== Escherichia coli ATCC 25922 proteome after sub-inhibitory corramycin versus DMSO (rows 1–271 of 543) ==

Corramycin is a peptide antibiotic made by the myxobacterium Corallococcus coralloides, and this study reports that it acts as a DNA gyrase poison, trapping the enzyme on cut DNA. E. coli ATCC 25922 was grown in LB with one-eighth of the minimum inhibitory concentration of corramycin or with DMSO alone until early stationary phase. Whole-cell proteomes were compared by label-free mass spectrometry.

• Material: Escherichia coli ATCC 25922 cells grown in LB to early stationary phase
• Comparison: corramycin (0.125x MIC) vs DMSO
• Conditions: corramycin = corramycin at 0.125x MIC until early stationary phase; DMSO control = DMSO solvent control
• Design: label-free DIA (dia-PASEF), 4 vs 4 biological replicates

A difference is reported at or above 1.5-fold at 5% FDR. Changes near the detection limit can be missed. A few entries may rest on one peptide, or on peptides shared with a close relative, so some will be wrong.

Of 2035 proteins tested, 202 were higher and 341 lower in “corramycin” than in “DMSO control”.

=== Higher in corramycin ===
dinI (DNA damage-inducible protein I) [P0ABR1]: 14-fold, 4/4 agree; qseC (Sensor protein QseC) [P40719]: 12-fold, 2/2 agree; recA (Protein RecA) [P0A7G6]: 7.5-fold, 4/4 agree; deaD (ATP-dependent RNA helicase DeaD) [P0A9P6]: 7.5-fold, 4/4 agree; yebG (Uncharacterized protein YebG) [P0ACY9]: 6.7-fold, 4/4 agree; cspA (Cold shock protein CspA) [P0A9X9]: 5.4-fold, 4/4 agree; fis (DNA-binding protein Fis) [P0A6R3]: 4.3-fold, 4/4 agree; sdaB (L-serine dehydratase 2) [P30744]: 4.3-fold, 4/4 agree; ygeX (Diaminopropionate ammonia-lyase) [P66899]: 4.2-fold, 4/4 agree; yigI (Medium/long-chain acyl-CoA thioesterase YigI) [P0ADP2]: 4.1-fold, 4/4 agree; uvrA (UvrABC system protein A) [P0A698]: 4-fold, 4/4 agree; polB (DNA polymerase II) [P21189]: 3.7-fold, 4/4 agree; dinD (DNA damage-inducible protein D) [P23840]: 3.4-fold, 4/4 agree; satP (Succinate-acetate/proton symporter SatP) [P0AC98]: 3.4-fold, 4/4 agree; gcd (Quinoprotein glucose dehydrogenase) [P15877]: 3.3-fold, 4/4 agree.
ygeY (Uncharacterized protein YgeY) [P65807]: 3.2-fold, 4/4 agree; ruvA (Holliday junction branch migration complex subunit RuvA) [P0A809]: 3.1-fold, 4/4 agree; rmuC (DNA recombination protein RmuC) [P0AG71]: 2.9-fold, 4/4 agree; uvrD (DNA helicase II) [P03018]: 2.8-fold, 4/4 agree; rlhA (23S rRNA 5-hydroxycytidine C2501 synthase) [P76104]: 2.8-fold, 4/4 agree; ruvB (Holliday junction branch migration complex subunit RuvB) [P0A812]: 2.7-fold, 4/4 agree; thiC (Phosphomethylpyrimidine synthase) [P30136]: 2.7-fold, 4/4 agree; ygfK (Putative oxidoreductase YgfK) [Q46811]: 2.6-fold, 4/4 agree; ygeW (Putative carbamoyltransferase YgeW) [Q46803]: 2.5-fold, 4/4 agree; rluB (Ribosomal large subunit pseudouridine synthase B) [P37765]: 2.5-fold, 4/4 agree; yegD (Uncharacterized chaperone protein YegD) [P36928]: 2.4-fold, 4/4 agree; ygfM (Uncharacterized protein YgfM) [P64557]: 2.3-fold, 4/4 agree; yqeA (Carbamate kinase-like protein YqeA) [Q46807]: 2.3-fold, 3/3 agree; ybhB (UPF0098 protein YbhB) [P12994]: 2.3-fold, 3/3 agree; ttcA (tRNA-cytidine(32) 2-sulfurtransferase) [P76055]: 2.3-fold, 4/4 agree.
rdgC (Recombination-associated protein RdgC) [P36767]: 2.3-fold, 4/4 agree; tusA (Sulfur carrier protein TusA) [P0A890]: 2.2-fold, 4/4 agree; ykgM (Large ribosomal subunit protein bL31B) [P0A7N1]: 2.2-fold, 4/4 agree; rlmD (23S rRNA (uracil(1939)-C(5))-methyltransferase RlmD) [P55135]: 2.2-fold, 4/4 agree; rpmI (Large ribosomal subunit protein bL35) [P0A7Q1]: 2.2-fold, 4/4 agree; apt (Adenine phosphoribosyltransferase) [P69503]: 2.2-fold, 4/4 agree; thiG (Thiazole synthase) [P30139]: 2.1-fold, 4/4 agree; uvrB (UvrABC system protein B) [P0A8F8]: 2.1-fold, 4/4 agree; emrB (Multidrug export protein EmrB) [P0AEJ0]: 2-fold, 4/4 agree; bioA (Adenosylmethionine-8-amino-7-oxononanoate aminotransferase) [P12995]: 2-fold, 4/4 agree; pabA (Aminodeoxychorismate synthase component 2) [P00903]: 2-fold, 4/4 agree; rhlE (ATP-dependent RNA helicase RhlE) [P25888]: 2-fold, 4/4 agree; obgE (GTPase ObgE/CgtA) [P42641]: 2-fold, 4/4 agree; rlmG (Ribosomal RNA large subunit methyltransferase G) [P42596]: 2-fold, 4/4 agree; thiD (Hydroxymethylpyrimidine/phosphomethylpyrimidine kinase) [P76422]: 2-fold, 4/4 agree.
rph (Truncated inactive ribonuclease PH) [P0CG19]: 1.9-fold, 4/4 agree; ppiC (Peptidyl-prolyl cis-trans isomerase C) [P0A9L5]: 1.9-fold, 4/4 agree; prfC (Peptide chain release factor RF3) [P0A7I4]: 1.9-fold, 4/4 agree; hflD (High frequency lysogenization protein HflD) [P25746]: 1.9-fold, 4/4 agree; potA (Spermidine/putrescine import ATP-binding protein PotA) [P69874]: 1.9-fold, 4/4 agree; dinG (ATP-dependent DNA helicase DinG) [P27296]: 1.9-fold, 4/4 agree; yibL (Uncharacterized protein YibL) [P0ADK8]: 1.9-fold, 4/4 agree; fadL (Long-chain fatty acid transport protein) [P10384]: 1.9-fold, 4/4 agree; sdaC (Serine transporter SdaC) [P0AAD6]: 1.9-fold, 4/4 agree; thiE (Thiamine-phosphate synthase) [P30137]: 1.9-fold, 4/4 agree; miaB (tRNA-2-methylthio-N(6)-dimethylallyladenosine synthase) [P0AEI1]: 1.9-fold, 4/4 agree; queA (S-adenosylmethionine:tRNA ribosyltransferase-isomerase) [P0A7F9]: 1.8-fold, 4/4 agree; fkpB (FKBP-type 16 kDa peptidyl-prolyl cis-trans isomerase) [P0AEM0]: 1.8-fold, 4/4 agree; rlmN (Dual-specificity RNA methyltransferase RlmN) [P36979]: 1.8-fold, 4/4 agree; ydbK (Probable pyruvate-flavodoxin oxidoreductase) [P52647]: 1.8-fold, 4/4 agree.
yiaD (Probable lipoprotein YiaD) [P37665]: 1.8-fold, 4/4 agree; rapA (RNA polymerase-associated protein RapA) [P60240]: 1.8-fold, 4/4 agree; pyrF (Orotidine 5'-phosphate decarboxylase) [P08244]: 1.8-fold, 4/4 agree; yjjG (Pyrimidine 5'-nucleotidase YjjG) [P0A8Y1]: 1.8-fold, 4/4 agree; greA (Transcription elongation factor GreA) [P0A6W5]: 1.8-fold, 4/4 agree; fimA (Type-1 fimbrial protein, A chain) [P04128]: 1.8-fold, 4/4 agree; rplM (Large ribosomal subunit protein uL13) [P0AA10]: 1.8-fold, 4/4 agree; rplC (Large ribosomal subunit protein uL3) [P60438]: 1.8-fold, 4/4 agree; yhdE (dTTP/UTP pyrophosphatase) [P25536]: 1.8-fold, 4/4 agree; rlmF (Ribosomal RNA large subunit methyltransferase F) [P75782]: 1.8-fold, 4/4 agree; recF (DNA replication and repair protein RecF) [P0A7H0]: 1.8-fold, 4/4 agree; suhB (Nus factor SuhB) [P0ADG4]: 1.8-fold, 4/4 agree; rplX (Large ribosomal subunit protein uL24) [P60624]: 1.8-fold, 4/4 agree; bipA (Large ribosomal subunit assembly factor BipA) [P0DTT0]: 1.8-fold, 4/4 agree; rdsA (Ribosomal RNA dihydrouridine synthase) [P37631]: 1.7-fold, 4/4 agree.
dut (Deoxyuridine 5'-triphosphate nucleotidohydrolase) [P06968]: 1.7-fold, 4/4 agree; ycaO (Ribosomal protein S12 methylthiotransferase accessory factor YcaO) [P75838]: 1.7-fold, 4/4 agree; tdcD (Propionate kinase) [P11868]: 1.7-fold, 4/4 agree; rsmG (Ribosomal RNA small subunit methyltransferase G) [P0A6U5]: 1.7-fold, 4/4 agree; rsfS (Ribosomal silencing factor RsfS) [P0AAT6]: 1.7-fold, 4/4 agree; yciH (Uncharacterized protein YciH) [P08245]: 1.7-fold, 4/4 agree; truB (tRNA pseudouridine synthase B) [P60340]: 1.7-fold, 4/4 agree; tcdA (tRNA threonylcarbamoyladenosine dehydratase) [Q46927]: 1.7-fold, 4/4 agree; epmA (Elongation factor P--(R)-beta-lysine ligase) [P0A8N7]: 1.7-fold, 4/4 agree; nrdA (Ribonucleoside-diphosphate reductase 1 subunit alpha) [P00452]: 1.7-fold, 4/4 agree; trhP (tRNA hydroxylation protein P) [P76403]: 1.7-fold, 4/4 agree; corA (Magnesium transport protein CorA) [P0ABI4]: 1.7-fold, 4/4 agree; rluC (Ribosomal large subunit pseudouridine synthase C) [P0AA39]: 1.7-fold, 4/4 agree; leuC (3-isopropylmalate dehydratase large subunit) [P0A6A6]: 1.7-fold, 4/4 agree; rpsR (Small ribosomal subunit protein bS18) [P0A7T7]: 1.7-fold, 4/4 agree.
rplK (Large ribosomal subunit protein uL11) [P0A7J7]: 1.7-fold, 4/4 agree; rimM (Ribosome maturation factor RimM) [P0A7X6]: 1.7-fold, 4/4 agree; speD (S-adenosylmethionine decarboxylase proenzyme) [P0A7F6]: 1.7-fold, 4/4 agree; leuA (2-isopropylmalate synthase) [P09151]: 1.7-fold, 4/4 agree; rsmF (Ribosomal RNA small subunit methyltransferase F) [P76273]: 1.7-fold, 4/4 agree; hslJ (Heat shock protein HslJ) [P52644]: 1.7-fold, 4/4 agree; leuB (3-isopropylmalate dehydrogenase) [P30125]: 1.7-fold, 4/4 agree; ndk (Nucleoside diphosphate kinase) [P0A763]: 1.7-fold, 4/4 agree; rpsI (Small ribosomal subunit protein uS9) [P0A7X3]: 1.7-fold, 4/4 agree; kdpC (Potassium-transporting ATPase KdpC subunit) [P03961]: 1.7-fold, 4/4 agree; rpmH (Large ribosomal subunit protein bL34) [P0A7P5]: 1.7-fold, 4/4 agree; grxD (Glutaredoxin 4) [P0AC69]: 1.7-fold, 4/4 agree; rplA (Large ribosomal subunit protein uL1) [P0A7L0]: 1.7-fold, 4/4 agree; rplF (Large ribosomal subunit protein uL6) [P0AG55]: 1.7-fold, 4/4 agree; pyrD (Dihydroorotate dehydrogenase (quinone)) [P0A7E1]: 1.7-fold, 4/4 agree.
moaD (Molybdopterin synthase sulfur carrier subunit) [P30748]: 1.7-fold, 4/4 agree; cadC (Transcriptional activator CadC) [P23890]: 1.7-fold, 4/4 agree; betA (Oxygen-dependent choline dehydrogenase) [P17444]: 1.7-fold, 4/4 agree; rnpA (Ribonuclease P protein component) [P0A7Y8]: 1.7-fold, 4/4 agree; xdhD (Probable hypoxanthine oxidase XdhD) [Q46814]: 1.7-fold, 4/4 agree; csgD (CsgBAC operon transcriptional regulatory protein) [P52106]: 1.7-fold, 4/4 agree; tgt (Queuine tRNA-ribosyltransferase) [P0A847]: 1.7-fold, 4/4 agree; wzzB (Chain length determinant protein) [P76372]: 1.7-fold, 4/4 agree; mnmA (tRNA-specific 2-thiouridylase MnmA) [P25745]: 1.7-fold, 4/4 agree; rpsH (Small ribosomal subunit protein uS8) [P0A7W7]: 1.7-fold, 4/4 agree; rpsK (Small ribosomal subunit protein uS11) [P0A7R9]: 1.7-fold, 4/4 agree; rpmC (Large ribosomal subunit protein uL29) [P0A7M6]: 1.7-fold, 4/4 agree; tatB (Sec-independent protein translocase protein TatB) [P69425]: 1.7-fold, 4/4 agree; rpsC (Small ribosomal subunit protein uS3) [P0A7V3]: 1.6-fold, 4/4 agree; rarA (Replication-associated recombination protein A) [P0AAZ4]: 1.6-fold, 4/4 agree.
rplJ (Large ribosomal subunit protein uL10) [P0A7J3]: 1.6-fold, 4/4 agree; rplI (Large ribosomal subunit protein bL9) [P0A7R1]: 1.6-fold, 4/4 agree; rpsF (Small ribosomal subunit protein bS6) [P02358]: 1.6-fold, 4/4 agree; yidC (Membrane protein insertase YidC) [P25714]: 1.6-fold, 4/4 agree.

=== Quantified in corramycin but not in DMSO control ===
exoD (Putative uncharacterized protein ExoD) [P75717]: 4/4 replicates; ssnA (Putative aminohydrolase SsnA) [Q46812]: 4/4 replicates; rusA (Crossover junction endodeoxyribonuclease RusA) [P0AG74]: 4/4 replicates; yqeB (Uncharacterized protein YqeB) [Q46808]: 4/4 replicates; argO (Arginine exporter protein ArgO) [P11667]: 4/4 replicates; rrrD (Lysozyme RrrD) [P78285]: 4/4 replicates; recX (Regulatory protein RecX) [P33596]: 4/4 replicates.

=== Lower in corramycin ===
yoeA (Protein YoeA) [P76356]: 59-fold, 2/2 agree; rmf (Ribosome modulation factor) [P0AFW2]: 33-fold, 4/4 agree; ydcH (Uncharacterized protein YdcH) [P0ACW6]: 13-fold, 4/4 agree; ydiH (Uncharacterized protein YdiH) [P64476]: 11-fold, 3/3 agree; glcG (Protein GlcG) [P0AEQ1]: 10-fold, 4/4 agree; glcB (Malate synthase G) [P37330]: 9.9-fold, 4/4 agree; hpf (Ribosome hibernation promoting factor) [P0AFX0]: 7.7-fold, 3/3 agree; cstA (Peptide transporter CstA) [P15078]: 7.5-fold, 4/4 agree; ytfQ (Galactofuranose-binding protein YtfQ) [P39325]: 6.7-fold, 4/4 agree; fes (Iron(III) enterobactin esterase) [P13039]: 6.6-fold, 4/4 agree; entF (Enterobactin synthase component F) [P11454]: 6.6-fold, 4/4 agree; xylF (D-xylose-binding periplasmic protein) [P37387]: 6.2-fold, 4/4 agree; mtfA (Mlc titration factor A) [P76346]: 6-fold, 4/4 agree; cspD (Cold shock-like protein CspD) [P0A968]: 5.8-fold, 4/4 agree; glcF (Glycolate oxidase iron-sulfur subunit) [P52074]: 5.7-fold, 2/2 agree; glcC (Glc operon transcriptional activator) [P0ACL5]: 5.6-fold, 2/2 agree; cysA (Sulfate/thiosulfate import ATP-binding protein CysA) [P16676]: 5.4-fold, 4/4 agree; lexA (LexA repressor) [P0A7C2]: 5.4-fold, 4/4 agree; smf (Protein Smf) [P30852]: 5.2-fold, 4/4 agree; hcxB (Hydroxycarboxylate dehydrogenase B) [P30178]: 4.8-fold, 3/3 agree; yncE (Uncharacterized protein YncE) [P76116]: 4.8-fold, 4/4 agree; entB (Enterobactin synthase component B) [P0ADI4]: 4.7-fold, 4/4 agree; aceA (Isocitrate lyase) [P0A9G6]: 4.6-fold, 4/4 agree; putA (Bifunctional protein PutA) [P09546]: 4.5-fold, 4/4 agree; araF (L-arabinose-binding periplasmic protein) [P02924]: 4.2-fold, 4/4 agree; entE (Enterobactin synthase component E) [P10378]: 4.1-fold, 4/4 agree; hycB (Formate hydrogenlyase subunit 2) [P0AAK1]: 4.1-fold, 4/4 agree; yqeF (Probable acetyl-CoA acetyltransferase) [Q46939]: 4-fold, 3/3 agree; gltI (Glutamate/aspartate import solute-binding protein) [P37902]: 3.8-fold, 4/4 agree.
ompW (Outer membrane protein W) [P0A915]: 3.7-fold, 4/4 agree; yddM (Uncharacterized HTH-type transcriptional regulator YddM) [P67699]: 3.7-fold, 4/4 agree; dctA (Aerobic C4-dicarboxylate transport protein) [P0A830]: 3.7-fold, 4/4 agree; yfeC (Uncharacterized protein YfeC) [P0AD37]: 3.6-fold, 4/4 agree; slp (Outer membrane protein Slp) [P37194]: 3.5-fold, 4/4 agree; iraP (Anti-adapter protein IraP) [P0AAN9]: 3.5-fold, 4/4 agree; sad (Succinate semialdehyde dehydrogenase [NAD(P)+] Sad) [P76149]: 3.5-fold, 4/4 agree; fbaB (Fructose-bisphosphate aldolase class 1) [P0A991]: 3.4-fold, 4/4 agree; fumC (Fumarate hydratase class II) [P05042]: 3.4-fold, 4/4 agree; lldD (L-lactate dehydrogenase) [P33232]: 3.4-fold, 4/4 agree; yniA (Probable ketoamine kinase YniA) [P77739]: 3.4-fold, 4/4 agree; hycE (Formate hydrogenlyase subunit 5) [P16431]: 3.3-fold, 4/4 agree; citT (Citrate/succinate antiporter) [P0AE74]: 3.3-fold, 4/4 agree; feoB (Fe(2+) transporter FeoB) [P33650]: 3.3-fold, 4/4 agree; fucO (Lactaldehyde reductase) [P0A9S1]: 3.3-fold, 4/4 agree; yciW (Uncharacterized protein YciW) [P76035]: 3.3-fold, 4/4 agree; entA (2,3-dihydro-2,3-dihydroxybenzoate dehydrogenase) [P15047]: 3.2-fold, 4/4 agree; thrA (Bifunctional aspartokinase/homoserine dehydrogenase 1) [P00561]: 3.2-fold, 4/4 agree; hydN (Electron transport protein HydN) [P0AAK4]: 3.2-fold, 4/4 agree; entC (Isochorismate synthase EntC) [P0AEJ2]: 3.1-fold, 4/4 agree; hycF (Formate hydrogenlyase subunit 6) [P16432]: 3.1-fold, 4/4 agree; gstA (Glutathione S-transferase GstA) [P0A9D2]: 3.1-fold, 4/4 agree; arnB (UDP-4-amino-4-deoxy-L-arabinose--oxoglutarate aminotransferase) [P77690]: 3-fold, 4/4 agree; gudP (Probable galactarate/D-glucarate transporter GudP) [Q46916]: 3-fold, 2/2 agree; efeO (Iron uptake system component EfeO) [P0AB24]: 3-fold, 4/4 agree; agp (Glucose-1-phosphatase) [P19926]: 3-fold, 4/4 agree; hycH (Formate hydrogenlyase maturation protein HycH) [P0AEV7]: 3-fold, 4/4 agree; uspF (Universal stress protein F) [P37903]: 3-fold, 4/4 agree; feoA (Fe(2+) transport protein A) [P0AEL3]: 3-fold, 4/4 agree.
hspQ (Heat shock protein HspQ) [P0AB20]: 3-fold, 4/4 agree; tnaB (Low affinity tryptophan permease) [P23173]: 3-fold, 4/4 agree; maeB (NADP-dependent malic enzyme) [P76558]: 2.9-fold, 4/4 agree; eutM (Bacterial microcompartment shell protein EutM) [P0ABF4]: 2.9-fold, 4/4 agree; yeaO (Uncharacterized protein YeaO) [P76243]: 2.9-fold, 4/4 agree; putP (Sodium/proline symporter) [P07117]: 2.9-fold, 4/4 agree; hypA (Hydrogenase maturation factor HypA) [P0A700]: 2.9-fold, 3/3 agree; aceB (Malate synthase A) [P08997]: 2.9-fold, 3/3 agree; pspE (Thiosulfate sulfurtransferase PspE) [P23857]: 2.8-fold, 4/4 agree; yefM (Antitoxin YefM) [P69346]: 2.8-fold, 3/3 agree; msrA (Peptide methionine sulfoxide reductase MsrA) [P0A744]: 2.8-fold, 4/4 agree; yeiG (S-formylglutathione hydrolase YeiG) [P33018]: 2.8-fold, 4/4 agree; yecN (Inner membrane protein YecN) [P64515]: 2.8-fold, 2/2 agree; aphA (Class B acid phosphatase) [P0AE22]: 2.7-fold, 4/4 agree; csdA (Cysteine desulfurase CsdA) [Q46925]: 2.7-fold, 2/2 agree; dcuR (Transcriptional regulatory protein DcuR) [P0AD01]: 2.7-fold, 3/3 agree; ccp (Cytochrome c peroxidase Ccp) [P37197]: 2.7-fold, 4/4 agree; uacR (Putative uric acid sigma-54-dependent transcriptional regulator UacR) [Q46802]: 2.7-fold, 4/4 agree; thrB (Homoserine kinase) [P00547]: 2.7-fold, 4/4 agree; apaG (Protein ApaG) [P62672]: 2.7-fold, 3/3 agree; ydeN (Uncharacterized sulfatase YdeN) [P77318]: 2.7-fold, 4/4 agree; hdeB (Acid stress chaperone HdeB) [P0AET2]: 2.6-fold, 4/4 agree; fucA (L-fuculose phosphate aldolase) [P0AB87]: 2.6-fold, 4/4 agree; dadA (D-amino acid dehydrogenase) [P0A6J5]: 2.6-fold, 4/4 agree; gadC (Glutamate/gamma-aminobutyrate antiporter) [P63235]: 2.6-fold, 4/4 agree; galS (HTH-type transcriptional regulator GalS) [P25748]: 2.6-fold, 4/4 agree; hchA (Protein/nucleic acid deglycase 1) [P31658]: 2.6-fold, 4/4 agree; dlgD (2,3-diketo-L-gulonate reductase) [P37672]: 2.6-fold, 4/4 agree; rbsB (Ribose import binding protein RbsB) [P02925]: 2.6-fold, 4/4 agree.
pyrI (Aspartate carbamoyltransferase regulatory chain) [P0A7F3]: 2.6-fold, 4/4 agree; chbA (PTS system N,N'-diacetylchitobiose-specific EIIA component) [P69791]: 2.5-fold, 4/4 agree; bcr (Bicyclomycin resistance protein) [P28246]: 2.5-fold, 4/4 agree; aldA (Lactaldehyde dehydrogenase) [P25553]: 2.5-fold, 4/4 agree; gpr (L-glyceraldehyde 3-phosphate reductase) [Q46851]: 2.5-fold, 4/4 agree; gdhA (NADP-specific glutamate dehydrogenase) [P00370]: 2.5-fold, 4/4 agree; atoS (Signal transduction histidine-protein kinase AtoS) [Q06067]: 2.5-fold, 2/2 agree; sseA (3-mercaptopyruvate sulfurtransferase) [P31142]: 2.5-fold, 4/4 agree; hycI (Hydrogenase 3 maturation protease) [P0AEV9]: 2.5-fold, 4/4 agree; serA (D-3-phosphoglycerate dehydrogenase) [P0A9T0]: 2.5-fold, 4/4 agree; cdaR (Carbohydrate diacid regulator) [P37047]: 2.5-fold, 4/4 agree; yegP (UPF0339 protein YegP) [P76402]: 2.4-fold, 2/2 agree; pyrB (Aspartate carbamoyltransferase catalytic subunit) [P0A786]: 2.4-fold, 4/4 agree; yibF (Uncharacterized GST-like protein YibF) [P0ACA1]: 2.4-fold, 2/2 agree; uspA (Universal stress protein A) [P0AED0]: 2.4-fold, 4/4 agree; atoC (Regulatory protein AtoC) [Q06065]: 2.4-fold, 4/4 agree; clpA (ATP-dependent Clp protease ATP-binding subunit ClpA) [P0ABH9]: 2.4-fold, 4/4 agree; garR (2-hydroxy-3-oxopropionate reductase) [P0ABQ2]: 2.4-fold, 4/4 agree; srlE (PTS system glucitol/sorbitol-specific EIIB component) [P56580]: 2.4-fold, 3/3 agree; citF (Citrate lyase alpha chain) [P75726]: 2.4-fold, 4/4 agree; rimL (Ribosomal-protein-serine acetyltransferase) [P13857]: 2.4-fold, 4/4 agree; patZ (Peptidyl-lysine N-acetyltransferase PatZ) [P76594]: 2.4-fold, 4/4 agree; sufS (Cysteine desulfurase) [P77444]: 2.4-fold, 4/4 agree; ybcL (UPF0098 protein YbcL) [P77368]: 2.4-fold, 4/4 agree; rsd (Regulator of sigma D) [P0AFX4]: 2.4-fold, 4/4 agree; glgB (1,4-alpha-glucan branching enzyme GlgB) [P07762]: 2.4-fold, 4/4 agree; efeB (Deferrochelatase) [P31545]: 2.4-fold, 4/4 agree; oxc (Oxalyl-CoA decarboxylase) [P0AFI0]: 2.4-fold, 3/3 agree; yjbR (Uncharacterized protein YjbR) [P0AF50]: 2.4-fold, 3/3 agree.
gcvP (Glycine dehydrogenase (decarboxylating)) [P33195]: 2.3-fold, 4/4 agree; gpmA (2,3-bisphosphoglycerate-dependent phosphoglycerate mutase) [P62707]: 2.3-fold, 4/4 agree; glnH (Glutamine-binding periplasmic protein) [P0AEQ3]: 2.3-fold, 4/4 agree; cydA (Cytochrome bd-I ubiquinol oxidase subunit 1) [P0ABJ9]: 2.3-fold, 4/4 agree; malT (HTH-type transcriptional regulator MalT) [P06993]: 2.3-fold, 4/4 agree; arnA (Bifunctional polymyxin resistance protein ArnA) [P77398]: 2.3-fold, 4/4 agree; pheA (Bifunctional chorismate mutase/prephenate dehydratase) [P0A9J8]: 2.3-fold, 4/4 agree; dhaL (PEP-dependent dihydroxyacetone kinase, ADP-binding subunit DhaL) [P76014]: 2.3-fold, 3/3 agree.

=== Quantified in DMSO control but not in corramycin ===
glcE (Glycolate oxidase subunit GlcE) [P52073]: 4/4 replicates; aldB (Aldehyde dehydrogenase B) [P37685]: 4/4 replicates; ltnD (L-threonate dehydrogenase) [Q46888]: 4/4 replicates; ybdZ (Enterobactin biosynthesis protein YbdZ) [P18393]: 4/4 replicates; ftnB (Bacterial non-heme ferritin-like protein) [P0A9A2]: 4/4 replicates; rpoS (RNA polymerase sigma factor RpoS) [P13445]: 4/4 replicates; tonB (Protein TonB) [P02929]: 4/4 replicates; actP (Cation/acetate symporter ActP) [P32705]: 4/4 replicates; csiE (Stationary phase-inducible protein CsiE) [P54901]: 4/4 replicates; hycD (Formate hydrogenlyase subunit 4) [P16430]: 4/4 replicates; yicI (Alpha-xylosidase) [P31434]: 4/4 replicates; yobD (UPF0266 membrane protein YobD) [P67601]: 4/4 replicates; narQ (Nitrate/nitrite sensor protein NarQ) [P27896]: 4/4 replicates; araB (Ribulokinase) [P08204]: 4/4 replicates; ydjL (Uncharacterized zinc-type alcohol dehydrogenase-like protein YdjL) [P77539]: 4/4 replicates; srlD (Sorbitol-6-phosphate 2-dehydrogenase) [P05707]: 4/4 replicates.

The rise is dominated by the LexA-controlled SOS response. This includes RecA, DinI, DinD, YebG, UvrA, DNA polymerase II, RuvAB, UvrD and RecX, while the LexA repressor itself falls, as expected when it self-cleaves. Stationary-phase proteins such as RpoS, ribosome modulation factor, the hibernation factor Hpf and CspD are lower or not detected in treated cells, which suggests the treated cultures were at a slightly earlier growth stage when harvested.